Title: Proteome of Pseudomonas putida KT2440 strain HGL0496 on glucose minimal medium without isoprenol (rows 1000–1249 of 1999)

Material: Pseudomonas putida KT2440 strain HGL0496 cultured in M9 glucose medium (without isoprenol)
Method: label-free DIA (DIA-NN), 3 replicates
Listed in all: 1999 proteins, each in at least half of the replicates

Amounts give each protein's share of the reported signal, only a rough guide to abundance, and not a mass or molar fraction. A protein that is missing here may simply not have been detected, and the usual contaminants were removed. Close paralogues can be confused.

{"rank": 1000, "gene_name": "ycgB", "protein_name": "Type IV piliation protein", "amount (ppm)": 130}
{"rank": 1001, "gene_name": "PP_3504", "protein_name": "DUF1652 domain-containing protein", "amount (ppm)": 130}
{"rank": 1002, "gene_name": "PP_4589", "protein_name": "D-isomer specific 2-hydroxyacid dehydrogenase family protein", "amount (ppm)": 130}
{"rank": 1003, "gene_name": "PP_2105", "protein_name": "DUF883 domain-containing protein", "amount (ppm)": 130}
{"rank": 1004, "gene_name": "fliS", "protein_name": "Flagellar secretion chaperone FliS", "amount (ppm)": 130}
{"rank": 1005, "gene_name": "degS", "protein_name": "Quality control serine endoprotease DegS", "amount (ppm)": 130}
{"rank": 1006, "gene_name": "PP_1289", "protein_name": "UPF0246 protein PP_1289", "amount (ppm)": 130}
{"rank": 1007, "gene_name": "spuC-II", "protein_name": "Polyamine:pyruvate transaminase", "amount (ppm)": 130}
{"rank": 1008, "gene_name": "metXS", "protein_name": "Homoserine O-succinyltransferase", "amount (ppm)": 130}
{"rank": 1009, "gene_name": "calB", "protein_name": "Aldehyde dehydrogenase", "amount (ppm)": 130}
{"rank": 1010, "gene_name": "trpG", "protein_name": "", "amount (ppm)": 130}
{"rank": 1011, "gene_name": "rlmN", "protein_name": "Dual-specificity RNA methyltransferase RlmN", "amount (ppm)": 130}
{"rank": 1012, "gene_name": "PP_0299", "protein_name": "Uncharacterized protein", "amount (ppm)": 130}
{"rank": 1013, "gene_name": "PP_1475", "protein_name": "CAIB/BAIF family protein", "amount (ppm)": 130}
{"rank": 1014, "gene_name": "prmB", "protein_name": "Ribosomal protein uL3 glutamine methyltransferase", "amount (ppm)": 130}
{"rank": 1015, "gene_name": "PP_4515", "protein_name": "Transcriptional regulator, MarR family", "amount (ppm)": 130}
{"rank": 1016, "gene_name": "gltL", "protein_name": "Glutamate / aspartate ABC transporter-ATP binding subunit", "amount (ppm)": 130}
{"rank": 1017, "gene_name": "PP_4476", "protein_name": "Topoisomerase II", "amount (ppm)": 130}
{"rank": 1018, "gene_name": "PP_4018", "protein_name": "Acetyltransferase, GNAT family", "amount (ppm)": 130}
{"rank": 1019, "gene_name": "coq7", "protein_name": "3-demethoxyubiquinol 3-hydroxylase", "amount (ppm)": 130}
{"rank": 1020, "gene_name": "PP_3622", "protein_name": "Isoquinoline 1-oxidoreductase, beta subunit", "amount (ppm)": 130}
{"rank": 1021, "gene_name": "PP_0820", "protein_name": "GCN5-related N-acetyltransferase", "amount (ppm)": 130}
{"rank": 1022, "gene_name": "cbcX", "protein_name": "Choline / betaine / carnitine ABC transporter-substrate binding protein", "amount (ppm)": 130}
{"rank": 1023, "gene_name": "yhfA", "protein_name": "OsmC family protein", "amount (ppm)": 130}
{"rank": 1024, "gene_name": "PP_1878", "protein_name": "Uncharacterized protein", "amount (ppm)": 130}
{"rank": 1025, "gene_name": "fliA", "protein_name": "RNA polymerase sigma factor FliA", "amount (ppm)": 130}
{"rank": 1026, "gene_name": "rhlB", "protein_name": "ATP-dependent RNA helicase RhlB", "amount (ppm)": 130}
{"rank": 1027, "gene_name": "dld2", "protein_name": "D-lactate dehydrogenase (cytochrome)", "amount (ppm)": 130}
{"rank": 1028, "gene_name": "cti", "protein_name": "Esterified fatty acid cis/trans isomerase", "amount (ppm)": 130}
{"rank": 1029, "gene_name": "gmhA", "protein_name": "Phosphoheptose isomerase", "amount (ppm)": 130}
{"rank": 1030, "gene_name": "trmB", "protein_name": "tRNA (guanine-N(7)-)-methyltransferase", "amount (ppm)": 130}
{"rank": 1031, "gene_name": "PP_5332", "protein_name": "Putative glucose-6-phosphate 1-epimerase", "amount (ppm)": 130}
{"rank": 1032, "gene_name": "mnmE", "protein_name": "tRNA modification GTPase MnmE", "amount (ppm)": 130}
{"rank": 1033, "gene_name": "PP_4570", "protein_name": "Aspartyl/asparaginy/proline hydroxylase domain-containing protein", "amount (ppm)": 130}
{"rank": 1034, "gene_name": "hupA", "protein_name": "DNA-binding protein HU-alpha", "amount (ppm)": 130}
{"rank": 1035, "gene_name": "hslV", "protein_name": "ATP-dependent protease subunit HslV", "amount (ppm)": 120}
{"rank": 1036, "gene_name": "PP_3232", "protein_name": "Acetyltransferase, GNAT family", "amount (ppm)": 120}
{"rank": 1037, "gene_name": "PP_1060", "protein_name": "Glutamate synthase, large subunit", "amount (ppm)": 120}
{"rank": 1038, "gene_name": "gcvT", "protein_name": "Aminomethyltransferase", "amount (ppm)": 120}
{"rank": 1039, "gene_name": "wrbA", "protein_name": "", "amount (ppm)": 120}
{"rank": 1040, "gene_name": "PP_0166", "protein_name": "Membrane fusion protein (MFP) family protein", "amount (ppm)": 120}
{"rank": 1041, "gene_name": "PP_4770", "protein_name": "DUF2076 domain-containing protein", "amount (ppm)": 120}
{"rank": 1042, "gene_name": "PP_2277", "protein_name": "Uncharacterized protein", "amount (ppm)": 120}
{"rank": 1043, "gene_name": "trmJ", "protein_name": "tRNA (cytidine/uridine-2'-O-)-methyltransferase TrmJ", "amount (ppm)": 120}
{"rank": 1044, "gene_name": "mioC", "protein_name": "", "amount (ppm)": 120}
{"rank": 1045, "gene_name": "rlmB", "protein_name": "23S rRNA (guanosine-2'-O-)-methyltransferase RlmB", "amount (ppm)": 120}
{"rank": 1046, "gene_name": "PP_3644", "protein_name": "Monooxygenase subunit", "amount (ppm)": 120}
{"rank": 1047, "gene_name": "PP_4319", "protein_name": "Lipoprotein", "amount (ppm)": 120}
{"rank": 1048, "gene_name": "PP_4871", "protein_name": "Cytokinin riboside 5'-monophosphate phosphoribohydrolase", "amount (ppm)": 120}
{"rank": 1049, "gene_name": "PP_4377", "protein_name": "Flagellin FlaG", "amount (ppm)": 120}
{"rank": 1050, "gene_name": "PP_2053", "protein_name": "DUF3144 domain-containing protein", "amount (ppm)": 120}
{"rank": 1051, "gene_name": "gmk", "protein_name": "Guanylate kinase", "amount (ppm)": 120}
{"rank": 1052, "gene_name": "yadG", "protein_name": "ABC transporter-ATP binding subunit", "amount (ppm)": 120}
{"rank": 1053, "gene_name": "fusB", "protein_name": "Elongation factor G 2", "amount (ppm)": 120}
{"rank": 1054, "gene_name": "fkpB", "protein_name": "Peptidyl-prolyl cis-trans isomerase", "amount (ppm)": 120}
{"rank": 1055, "gene_name": "PP_4539", "protein_name": "Transcriptional regulator, LysR family", "amount (ppm)": 120}
{"rank": 1056, "gene_name": "PP_2323", "protein_name": "N-acetyltransferase domain-containing protein", "amount (ppm)": 120}
{"rank": 1057, "gene_name": "slyD", "protein_name": "Peptidyl-prolyl cis-trans isomerase", "amount (ppm)": 120}
{"rank": 1058, "gene_name": "PP_1476", "protein_name": "YaeQ family protein", "amount (ppm)": 120}
{"rank": 1059, "gene_name": "PP_0501", "protein_name": "NAD-dependent epimerase/dehydratase family protein", "amount (ppm)": 120}
{"rank": 1060, "gene_name": "mcpA", "protein_name": "Methyl-accepting chemotaxis protein McpA", "amount (ppm)": 120}
{"rank": 1061, "gene_name": "PP_0020", "protein_name": "Uncharacterized protein", "amount (ppm)": 120}
{"rank": 1062, "gene_name": "opdP", "protein_name": "Glycine-glutamate dipeptide porin", "amount (ppm)": 120}
{"rank": 1063, "gene_name": "PP_1190", "protein_name": "DUF1456 family protein", "amount (ppm)": 120}
{"rank": 1064, "gene_name": "PP_2129", "protein_name": "MOSC domain-containing protein", "amount (ppm)": 120}
{"rank": 1065, "gene_name": "astA-II", "protein_name": "Arginine N-succinyltransferase, subunit alpha", "amount (ppm)": 120}
{"rank": 1066, "gene_name": "ftsI", "protein_name": "Peptidoglycan D,D-transpeptidase FtsI", "amount (ppm)": 120}
{"rank": 1067, "gene_name": "sctS", "protein_name": "Sulfur compound ABC transporter-permease subunit", "amount (ppm)": 120}
{"rank": 1068, "gene_name": "PP_2013", "protein_name": "Calcineurin-like phosphoesterase domain-containing protein", "amount (ppm)": 110}
{"rank": 1069, "gene_name": "copA", "protein_name": "", "amount (ppm)": 110}
{"rank": 1070, "gene_name": "mutL", "protein_name": "DNA mismatch repair protein MutL", "amount (ppm)": 110}
{"rank": 1071, "gene_name": "glgB", "protein_name": "1,4-alpha-glucan branching enzyme GlgB", "amount (ppm)": 110}
{"rank": 1072, "gene_name": "PP_4460", "protein_name": "Transcriptional regulator, LysR family", "amount (ppm)": 110}
{"rank": 1073, "gene_name": "kdsA1", "protein_name": "2-dehydro-3-deoxyphosphooctonate aldolase 1", "amount (ppm)": 110}
{"rank": 1074, "gene_name": "PP_0581", "protein_name": "3-oxoacyl-(Acyl-carrier-protein) reductase", "amount (ppm)": 110}
{"rank": 1075, "gene_name": "nfuA", "protein_name": "Fe/S biogenesis protein NfuA", "amount (ppm)": 110}
{"rank": 1076, "gene_name": "fliM", "protein_name": "Flagellar motor switch protein FliM", "amount (ppm)": 110}
{"rank": 1077, "gene_name": "PP_4682", "protein_name": "Uncharacterized protein", "amount (ppm)": 110}
{"rank": 1078, "gene_name": "ttg2F", "protein_name": "BolA family protein", "amount (ppm)": 110}
{"rank": 1079, "gene_name": "sspB", "protein_name": "ClpXP protease specificity-enhancing factor", "amount (ppm)": 110}
{"rank": 1080, "gene_name": "rsmA", "protein_name": "Ribosomal RNA small subunit methyltransferase A", "amount (ppm)": 110}
{"rank": 1081, "gene_name": "PP_1666", "protein_name": "DUF2066 domain-containing protein", "amount (ppm)": 110}
{"rank": 1082, "gene_name": "dppA-II", "protein_name": "Dipeptide ABC transporter-periplasmic binding protein", "amount (ppm)": 110}
{"rank": 1083, "gene_name": "PP_0002", "protein_name": "Uncharacterized protein PP_0002", "amount (ppm)": 110}
{"rank": 1084, "gene_name": "metR-I", "protein_name": "HTH-type transcriptional regulator MetR", "amount (ppm)": 110}
{"rank": 1085, "gene_name": "zwf", "protein_name": "Glucose-6-phosphate 1-dehydrogenase", "amount (ppm)": 110}
{"rank": 1086, "gene_name": "nudJ", "protein_name": "Phosphatase NudJ", "amount (ppm)": 110}
{"rank": 1087, "gene_name": "kgtP", "protein_name": "Alpha-ketoglutarate permease", "amount (ppm)": 110}
{"rank": 1088, "gene_name": "PP_0202", "protein_name": "CBS domain-containing protein", "amount (ppm)": 110}
{"rank": 1089, "gene_name": "engB", "protein_name": "Probable GTP-binding protein EngB", "amount (ppm)": 110}
{"rank": 1090, "gene_name": "bglX", "protein_name": "Periplasmic beta-glucosidase", "amount (ppm)": 110}
{"rank": 1091, "gene_name": "PP_2652", "protein_name": "Hydratase/decarboxylase", "amount (ppm)": 110}
{"rank": 1092, "gene_name": "PP_3699", "protein_name": "Uncharacterized protein", "amount (ppm)": 110}
{"rank": 1093, "gene_name": "PP_3361", "protein_name": "Aminotransferase", "amount (ppm)": 110}
{"rank": 1094, "gene_name": "PP_2189", "protein_name": "DUF883 domain-containing protein", "amount (ppm)": 110}
{"rank": 1095, "gene_name": "PP_5378", "protein_name": "Metal-binding protein", "amount (ppm)": 110}
{"rank": 1096, "gene_name": "fdoH", "protein_name": "Formate dehydrogenase iron-sulfur subunit", "amount (ppm)": 110}
{"rank": 1097, "gene_name": "PP_2140", "protein_name": "PasA protein", "amount (ppm)": 110}
{"rank": 1098, "gene_name": "motB", "protein_name": "Flagellar motor rotation protein", "amount (ppm)": 110}
{"rank": 1099, "gene_name": "hflD", "protein_name": "High frequency lysogenization protein HflD homolog", "amount (ppm)": 110}
{"rank": 1100, "gene_name": "pucM", "protein_name": "5-hydroxyisourate hydrolase", "amount (ppm)": 110}
{"rank": 1101, "gene_name": "gltK", "protein_name": "Glutamate/aspartate import permease protein GltK", "amount (ppm)": 100}
{"rank": 1102, "gene_name": "PP_0973", "protein_name": "Nucleoid-associated protein PP_0973", "amount (ppm)": 100}
{"rank": 1103, "gene_name": "PP_0919", "protein_name": "ATPase", "amount (ppm)": 100}
{"rank": 1104, "gene_name": "PP_1901", "protein_name": "UPF0434 protein PP_1901", "amount (ppm)": 100}
{"rank": 1105, "gene_name": "aroE", "protein_name": "Shikimate dehydrogenase (NADP(+))", "amount (ppm)": 100}
{"rank": 1106, "gene_name": "radA", "protein_name": "DNA repair protein RadA", "amount (ppm)": 100}
{"rank": 1107, "gene_name": "yciH", "protein_name": "Translation-related factor", "amount (ppm)": 100}
{"rank": 1108, "gene_name": "PP_5305", "protein_name": "Epimerase/dehydratase-related protein", "amount (ppm)": 100}
{"rank": 1109, "gene_name": "queA", "protein_name": "S-adenosylmethionine:tRNA ribosyltransferase-isomerase", "amount (ppm)": 100}
{"rank": 1110, "gene_name": "PP_2223", "protein_name": "Uncharacterized protein", "amount (ppm)": 100}
{"rank": 1111, "gene_name": "PP_0971", "protein_name": "SnoaL-like domain-containing protein", "amount (ppm)": 100}
{"rank": 1112, "gene_name": "apaG", "protein_name": "Protein ApaG", "amount (ppm)": 100}
{"rank": 1113, "gene_name": "msbA", "protein_name": "ATP-dependent lipid A-core flippase", "amount (ppm)": 100}
{"rank": 1114, "gene_name": "PP_5114", "protein_name": "Ribosomal RNA small subunit methyltransferase D", "amount (ppm)": 100}
{"rank": 1115, "gene_name": "estB", "protein_name": "Carboxylesterase 2", "amount (ppm)": 100}
{"rank": 1116, "gene_name": "cmpX", "protein_name": "Small-conductance mechanosensitive channel", "amount (ppm)": 100}
{"rank": 1117, "gene_name": "thrB", "protein_name": "Homoserine kinase", "amount (ppm)": 100}
{"rank": 1118, "gene_name": "codA", "protein_name": "Cytosine deaminase / isoguanine deaminase", "amount (ppm)": 100}
{"rank": 1119, "gene_name": "PP_4054", "protein_name": "DUF2934 domain-containing protein", "amount (ppm)": 100}
{"rank": 1120, "gene_name": "tam", "protein_name": "Trans-aconitate methyltransferase", "amount (ppm)": 100}
{"rank": 1121, "gene_name": "PP_0318", "protein_name": "DUF904 domain-containing protein", "amount (ppm)": 100}
{"rank": 1122, "gene_name": "PP_5090", "protein_name": "Cell division protein", "amount (ppm)": 100}
{"rank": 1123, "gene_name": "clpV", "protein_name": "Protein ClpV1", "amount (ppm)": 100}
{"rank": 1124, "gene_name": "hflX", "protein_name": "GTPase HflX", "amount (ppm)": 99}
{"rank": 1125, "gene_name": "PP_1832", "protein_name": "Oxidase", "amount (ppm)": 99}
{"rank": 1126, "gene_name": "metN1", "protein_name": "Methionine import ATP-binding protein MetN 1", "amount (ppm)": 99}
{"rank": 1127, "gene_name": "opgH", "protein_name": "Glucans biosynthesis glucosyltransferase H", "amount (ppm)": 99}
{"rank": 1128, "gene_name": "PP_0088", "protein_name": "Luciferase-like monooxygenase", "amount (ppm)": 99}
{"rank": 1129, "gene_name": "hutC", "protein_name": "Histidine utilization repressor", "amount (ppm)": 99}
{"rank": 1130, "gene_name": "PP_3720", "protein_name": "NAD(P)H quinone oxidoreductase", "amount (ppm)": 98}
{"rank": 1131, "gene_name": "PP_0228", "protein_name": "serine O-acetyltransferase", "amount (ppm)": 98}
{"rank": 1132, "gene_name": "trmA", "protein_name": "tRNA/tmRNA (uracil-C(5))-methyltransferase", "amount (ppm)": 98}
{"rank": 1133, "gene_name": "PP_3067", "protein_name": "PIN like domain-containing protein", "amount (ppm)": 98}
{"rank": 1134, "gene_name": "ttcA", "protein_name": "tRNA-cytidine(32) 2-sulfurtransferase", "amount (ppm)": 97}
{"rank": 1135, "gene_name": "PP_0512", "protein_name": "Lipoprotein", "amount (ppm)": 97}
{"rank": 1136, "gene_name": "ccoN-II", "protein_name": "cytochrome-c oxidase", "amount (ppm)": 97}
{"rank": 1137, "gene_name": "trhO", "protein_name": "tRNA uridine(34) hydroxylase", "amount (ppm)": 97}
{"rank": 1138, "gene_name": "curA", "protein_name": "NADPH-dependent curcumin/dihydrocurcumin reductase", "amount (ppm)": 97}
{"rank": 1139, "gene_name": "PP_3506", "protein_name": "Magnesium chelatase, subunit ChII", "amount (ppm)": 97}
{"rank": 1140, "gene_name": "cumA", "protein_name": "Multicopper oxidase", "amount (ppm)": 96}
{"rank": 1141, "gene_name": "PP_0804", "protein_name": "Protein secretion ABC efflux system, permease and ATP-binding protein", "amount (ppm)": 96}
{"rank": 1142, "gene_name": "PP_0500", "protein_name": "dTDP-4-dehydrorhamnose reductase", "amount (ppm)": 96}
{"rank": 1143, "gene_name": "ntrC", "protein_name": "", "amount (ppm)": 95}
{"rank": 1144, "gene_name": "orn", "protein_name": "Oligoribonuclease", "amount (ppm)": 95}
{"rank": 1145, "gene_name": "rlmL", "protein_name": "Ribosomal RNA large subunit methyltransferase K/L", "amount (ppm)": 95}
{"rank": 1146, "gene_name": "bioB", "protein_name": "Biotin synthase", "amount (ppm)": 94}
{"rank": 1147, "gene_name": "glnD", "protein_name": "Bifunctional uridylyltransferase/uridylyl-removing enzyme", "amount (ppm)": 94}
{"rank": 1148, "gene_name": "murG", "protein_name": "UDP-N-acetylglucosamine--N-acetylmuramyl-(pentapeptide) pyrophosphoryl-undecaprenol N-acetylglucosamine transferase", "amount (ppm)": 94}
{"rank": 1149, "gene_name": "gatC", "protein_name": "Aspartyl/glutamyl-tRNA(Asn/Gln) amidotransferase subunit C", "amount (ppm)": 94}
{"rank": 1150, "gene_name": "eco", "protein_name": "Ecotin", "amount (ppm)": 94}
{"rank": 1151, "gene_name": "rnt", "protein_name": "Ribonuclease T", "amount (ppm)": 94}
{"rank": 1152, "gene_name": "folM", "protein_name": "Dihydromonapterin reductase", "amount (ppm)": 94}
{"rank": 1153, "gene_name": "mcpP", "protein_name": "Methyl-accepting chemotaxis protein McpP", "amount (ppm)": 94}
{"rank": 1154, "gene_name": "lpxD", "protein_name": "UDP-3-O-acylglucosamine N-acyltransferase", "amount (ppm)": 93}
{"rank": 1155, "gene_name": "PP_2601", "protein_name": "Transcriptional regulator, IclR family", "amount (ppm)": 93}
{"rank": 1156, "gene_name": "PP_3145", "protein_name": "DUF3313 domain-containing protein", "amount (ppm)": 93}
{"rank": 1157, "gene_name": "PP_4760", "protein_name": "Alcohol dehydrogenase, zinc-containing", "amount (ppm)": 92}
{"rank": 1158, "gene_name": "motA", "protein_name": "Flagellar motor rotation protein", "amount (ppm)": 92}
{"rank": 1159, "gene_name": "trkA", "protein_name": "Trk system potassium uptake protein TrkA", "amount (ppm)": 92}
{"rank": 1160, "gene_name": "hisI", "protein_name": "Phosphoribosyl-AMP cyclohydrolase", "amount (ppm)": 92}
{"rank": 1161, "gene_name": "phoU", "protein_name": "Phosphate-specific transport system accessory protein PhoU", "amount (ppm)": 92}
{"rank": 1162, "gene_name": "selA", "protein_name": "L-seryl-tRNA(Sec) selenium transferase", "amount (ppm)": 92}
{"rank": 1163, "gene_name": "PP_1971", "protein_name": "DUF1285 domain-containing protein", "amount (ppm)": 92}
{"rank": 1164, "gene_name": "PP_3761", "protein_name": "histidine kinase", "amount (ppm)": 92}
{"rank": 1165, "gene_name": "PP_5113", "protein_name": "Predicted Zn-dependent peptidases", "amount (ppm)": 91}
{"rank": 1166, "gene_name": "PP_1738", "protein_name": "Serine/threonine protein kinase", "amount (ppm)": 91}
{"rank": 1167, "gene_name": "prmA", "protein_name": "Ribosomal protein L11 methyltransferase", "amount (ppm)": 91}
{"rank": 1168, "gene_name": "ubiK", "protein_name": "Ubiquinone biosynthesis accessory factor UbiK", "amount (ppm)": 90}
{"rank": 1169, "gene_name": "pstS", "protein_name": "", "amount (ppm)": 90}
{"rank": 1170, "gene_name": "frmC", "protein_name": "S-formylglutathione hydrolase", "amount (ppm)": 90}
{"rank": 1171, "gene_name": "mrdA-II", "protein_name": "Peptidoglycan D,D-transpeptidase MrdA", "amount (ppm)": 89}
{"rank": 1172, "gene_name": "PP_3155", "protein_name": "Metal-pseudopaline receptor CntO", "amount (ppm)": 89}
{"rank": 1173, "gene_name": "gmhB", "protein_name": "D-glycero-beta-D-manno-heptose-1,7-bisphosphate 7-phosphatase", "amount (ppm)": 89}
{"rank": 1174, "gene_name": "PP_2583", "protein_name": "Acetyltransferase, GNAT family", "amount (ppm)": 89}
{"rank": 1175, "gene_name": "dbpA", "protein_name": "ATP-dependent RNA helicase, specific for 23S rRNA", "amount (ppm)": 89}
{"rank": 1176, "gene_name": "glgX", "protein_name": "Glycogen debranching enzyme", "amount (ppm)": 88}
{"rank": 1177, "gene_name": "scpC", "protein_name": "Propionyl-CoA:succinate CoA transferase", "amount (ppm)": 88}
{"rank": 1178, "gene_name": "cadA-III", "protein_name": "P-type Zn(2+) transporter", "amount (ppm)": 88}
{"rank": 1179, "gene_name": "coaE", "protein_name": "Dephospho-CoA kinase", "amount (ppm)": 87}
{"rank": 1180, "gene_name": "PP_4817", "protein_name": "MaoC domain protein", "amount (ppm)": 87}
{"rank": 1181, "gene_name": "PP_1120", "protein_name": "Uncharacterized protein", "amount (ppm)": 87}
{"rank": 1182, "gene_name": "anmK", "protein_name": "Anhydro-N-acetylmuramic acid kinase", "amount (ppm)": 87}
{"rank": 1183, "gene_name": "thiD", "protein_name": "hydroxymethylpyrimidine kinase", "amount (ppm)": 86}
{"rank": 1184, "gene_name": "apt", "protein_name": "Adenine phosphoribosyltransferase", "amount (ppm)": 86}
{"rank": 1185, "gene_name": "PP_3128", "protein_name": "non-specific protein-tyrosine kinase", "amount (ppm)": 86}
{"rank": 1186, "gene_name": "rubB", "protein_name": "", "amount (ppm)": 86}
{"rank": 1187, "gene_name": "rsmJ", "protein_name": "Ribosomal RNA small subunit methyltransferase J", "amount (ppm)": 86}
{"rank": 1188, "gene_name": "PP_4396", "protein_name": "Flagellar biosynthesis protein FlgN", "amount (ppm)": 86}
{"rank": 1189, "gene_name": "trxC", "protein_name": "Thioredoxin 2", "amount (ppm)": 86}
{"rank": 1190, "gene_name": "aroK", "protein_name": "Shikimate kinase", "amount (ppm)": 85}
{"rank": 1191, "gene_name": "PP_1056", "protein_name": "Iron-chelator utilization protein", "amount (ppm)": 85}
{"rank": 1192, "gene_name": "minC", "protein_name": "Probable septum site-determining protein MinC", "amount (ppm)": 85}
{"rank": 1193, "gene_name": "PP_1078", "protein_name": "ABC transporter, ATP-binding protein", "amount (ppm)": 85}
{"rank": 1194, "gene_name": "ftsX", "protein_name": "Cell division protein FtsX", "amount (ppm)": 85}
{"rank": 1195, "gene_name": "PP_5331", "protein_name": "Long-chain acyl-CoA thioester hydrolase", "amount (ppm)": 85}
{"rank": 1196, "gene_name": "actP-I", "protein_name": "Cation/acetate symporter ActP", "amount (ppm)": 85}
{"rank": 1197, "gene_name": "PP_5002", "protein_name": "Gamma-butyrobetaine hydroxylase-like N-terminal domain-containing protein", "amount (ppm)": 85}
{"rank": 1198, "gene_name": "PP_1792", "protein_name": "Glycosyl transferase, group 2 family protein", "amount (ppm)": 85}
{"rank": 1199, "gene_name": "ubiH", "protein_name": "2-octaprenyl-6-methoxyphenyl hydroxylase", "amount (ppm)": 85}
{"rank": 1200, "gene_name": "msrC", "protein_name": "Free methionine-(R)-sulfoxide reductase", "amount (ppm)": 85}
{"rank": 1201, "gene_name": "rph", "protein_name": "Ribonuclease PH", "amount (ppm)": 85}
{"rank": 1202, "gene_name": "dxr", "protein_name": "1-deoxy-D-xylulose 5-phosphate reductoisomerase", "amount (ppm)": 84}
{"rank": 1203, "gene_name": "PP_3742", "protein_name": "Glutathione S-transferase family protein", "amount (ppm)": 84}
{"rank": 1204, "gene_name": "PP_0019", "protein_name": "Uncharacterized protein", "amount (ppm)": 84}
{"rank": 1205, "gene_name": "prmC", "protein_name": "Release factor glutamine methyltransferase", "amount (ppm)": 84}
{"rank": 1206, "gene_name": "PP_1353", "protein_name": "Small-conductance mechanosensitive channel", "amount (ppm)": 84}
{"rank": 1207, "gene_name": "nudL", "protein_name": "NUDIX hydrolase with low 3-phosphohydroxypyruvate phosphatase activity", "amount (ppm)": 84}
{"rank": 1208, "gene_name": "PP_2138", "protein_name": "DUF1653 domain-containing protein", "amount (ppm)": 84}
{"rank": 1209, "gene_name": "PP_0122", "protein_name": "DUF2782 domain-containing protein", "amount (ppm)": 84}
{"rank": 1210, "gene_name": "iscA", "protein_name": "Iron-binding protein IscA", "amount (ppm)": 83}
{"rank": 1211, "gene_name": "PP_2166", "protein_name": "Anti-anti-sigma factor", "amount (ppm)": 83}
{"rank": 1212, "gene_name": "exbB", "protein_name": "Biopolymer transport protein ExbB", "amount (ppm)": 83}
{"rank": 1213, "gene_name": "iscX", "protein_name": "Donor of Fe2+ and regulator of cysteine desulfurase activity", "amount (ppm)": 83}
{"rank": 1214, "gene_name": "xenA", "protein_name": "XenA", "amount (ppm)": 83}
{"rank": 1215, "gene_name": "dut", "protein_name": "Deoxyuridine 5'-triphosphate nucleotidohydrolase", "amount (ppm)": 82}
{"rank": 1216, "gene_name": "xdhB", "protein_name": "Xanthine dehydrogenase subunit XdhB", "amount (ppm)": 82}
{"rank": 1217, "gene_name": "sspA", "protein_name": "Stringent starvation protein A", "amount (ppm)": 81}
{"rank": 1218, "gene_name": "yrpB", "protein_name": "Nitronate monooxygenase", "amount (ppm)": 81}
{"rank": 1219, "gene_name": "PP_0182", "protein_name": "Uncharacterized protein", "amount (ppm)": 81}
{"rank": 1220, "gene_name": "PP_4277", "protein_name": "Transcriptional regulator, GntR family", "amount (ppm)": 81}
{"rank": 1221, "gene_name": "ygaU", "protein_name": "Potassium binding protein Kbp", "amount (ppm)": 81}
{"rank": 1222, "gene_name": "rmlD", "protein_name": "", "amount (ppm)": 81}
{"rank": 1223, "gene_name": "fliG", "protein_name": "Flagellar motor switch protein FliG", "amount (ppm)": 80}
{"rank": 1224, "gene_name": "PP_2190", "protein_name": "Uncharacterized protein", "amount (ppm)": 80}
{"rank": 1225, "gene_name": "glpR", "protein_name": "DNA-binding transcriptional repressor-GlpR-glycerol-3-phosphate", "amount (ppm)": 80}
{"rank": 1226, "gene_name": "recN", "protein_name": "DNA repair protein RecN", "amount (ppm)": 80}
{"rank": 1227, "gene_name": "PP_1104", "protein_name": "AotO-related protein", "amount (ppm)": 80}
{"rank": 1228, "gene_name": "lpxB", "protein_name": "Lipid-A-disaccharide synthase", "amount (ppm)": 80}
{"rank": 1229, "gene_name": "gcvH1", "protein_name": "Glycine cleavage system H protein 1", "amount (ppm)": 79}
{"rank": 1230, "gene_name": "ribE", "protein_name": "Riboflavin synthase", "amount (ppm)": 79}
{"rank": 1231, "gene_name": "PP_1910", "protein_name": "Large ribosomal RNA subunit accumulation protein YceD", "amount (ppm)": 79}
{"rank": 1232, "gene_name": "PP_0215", "protein_name": "Response regulator", "amount (ppm)": 78}
{"rank": 1233, "gene_name": "PP_0756", "protein_name": "Phospholipid/glycerol acyltransferase domain-containing protein", "amount (ppm)": 78}
{"rank": 1234, "gene_name": "PP_3501", "protein_name": "Transposase", "amount (ppm)": 78}
{"rank": 1235, "gene_name": "ybiT", "protein_name": "Probable ATP-binding protein YbiT", "amount (ppm)": 78}
{"rank": 1236, "gene_name": "waaF", "protein_name": "lipopolysaccharide heptosyltransferase II", "amount (ppm)": 78}
{"rank": 1237, "gene_name": "mexF", "protein_name": "Efflux pump membrane transporter", "amount (ppm)": 78}
{"rank": 1238, "gene_name": "PP_1806", "protein_name": "Arabinose 5-phosphate isomerase", "amount (ppm)": 78}
{"rank": 1239, "gene_name": "ydcS", "protein_name": "Polyamine ABC transporter, periplasmic polyamine-binding protein", "amount (ppm)": 78}
{"rank": 1240, "gene_name": "PP_3706", "protein_name": "ATP-grasp fold RimK-type domain-containing protein", "amount (ppm)": 78}
{"rank": 1241, "gene_name": "pxpA2", "protein_name": "5-oxoprolinase subunit A 2", "amount (ppm)": 78}
{"rank": 1242, "gene_name": "PP_1406", "protein_name": "DUF4917 domain-containing protein", "amount (ppm)": 77}
{"rank": 1243, "gene_name": "PP_3602", "protein_name": "2,5-dioxovalerate dehydrogenase", "amount (ppm)": 77}
{"rank": 1244, "gene_name": "gpx", "protein_name": "Glutathione peroxidase", "amount (ppm)": 77}
{"rank": 1245, "gene_name": "PP_0111", "protein_name": "Electron transport protein SCO1/SenC", "amount (ppm)": 77}
{"rank": 1246, "gene_name": "PP_5144", "protein_name": "NRDE family protein", "amount (ppm)": 77}
{"rank": 1247, "gene_name": "truD", "protein_name": "tRNA pseudouridine synthase D", "amount (ppm)": 77}
{"rank": 1248, "gene_name": "psd", "protein_name": "Phosphatidylserine decarboxylase proenzyme", "amount (ppm)": 77}
{"rank": 1249, "gene_name": "PP_2379", "protein_name": "Cytochrome oxidase biogenesis protein", "amount (ppm)": 76}